GstD7 – Glutathione S-transferase D7, Drosophila melanogaster

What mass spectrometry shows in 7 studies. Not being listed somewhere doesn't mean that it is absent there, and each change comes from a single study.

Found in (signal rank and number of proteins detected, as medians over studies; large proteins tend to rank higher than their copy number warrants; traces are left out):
- prepupa	#380 of 6900 (1 study)
- larva	#650 of 5100 (2 studies, 320 to 980)
- midgut	#610 of 1900 (2 studies, 330 to 890)
- flight muscle	#1400 of 2200 (1 study)
- testis	#3200 of 5700 (1 study)

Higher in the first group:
- heterozygous atg2 mutation vs mtDNA mutator alone [whole third instar Drosophila melanogaster larvae]: 1.7-fold (n=4)

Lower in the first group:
- POLγ exonuclease-deficient mtDNA mutator vs tamas wild-type control [fat body of third instar Drosophila melanogaster larvae]: 2.2-fold (n=4)
- POLγ exonuclease-deficient mtDNA mutator vs tamas wild-type control [whole third instar Drosophila melanogaster larvae]: 2.9-fold (n=4)

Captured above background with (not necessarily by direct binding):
- cytosolic V5-TurboID vs lacZ without TurboID [NeutrAvidin pull-downs of biotinylated proteins from fat body of Drosophila melanogaster larvae 6 h after wing imaginal disc ablation]: 9.9-fold (n=3)